WDR70 (WD repeat domain 70) in Chlorocebus sabaeus

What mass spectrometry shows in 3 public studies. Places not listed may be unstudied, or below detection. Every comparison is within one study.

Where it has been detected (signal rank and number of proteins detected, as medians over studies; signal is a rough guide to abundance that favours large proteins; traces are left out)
- Vero E6 cells (Chlorocebus sabaeus with Severe acute respiratory syndrome coronavirus 2)  no. 1800 of 5200 (2 studies, 780 to 2800)
- Vero E6 cells  no. 2100 of 5100 (2 studies, 950 to 3300)
- COS-7 cells  no. 3200 of 7900 (1 study)